Bacillus subtilis yhaA Putative amidohydrolase YhaA

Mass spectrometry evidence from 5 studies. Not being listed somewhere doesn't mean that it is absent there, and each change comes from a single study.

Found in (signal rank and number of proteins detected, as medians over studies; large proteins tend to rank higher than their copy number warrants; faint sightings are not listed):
  pellicle biofilm	#340 of 2500 (1 study)
  cultured cells	#630 of 1600 (2 studies, 450 to 820)

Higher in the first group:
  Bacillus subtilis PY79 cells with stop codons in rsbRA and rsbS and deletion of other stressosome components | 3% ethanol (60 min) vs untreated, in rsbRA/rsbS stop-codon strain | quantified only in Stop ethanol (n=3)
  Bacillus subtilis 168 cells grown in LB | transition phase vs late exponential phase, wild type | 4.4x (n=4)
  pellicle biofilm of Bacillus subtilis NCIB 3610 | 20 h vs 8 h of biofilm growth | 1.7x (n=3)
  pellicle biofilm of Bacillus subtilis NCIB 3610 | 32 h vs 8 h of biofilm growth | 1.8x (n=3)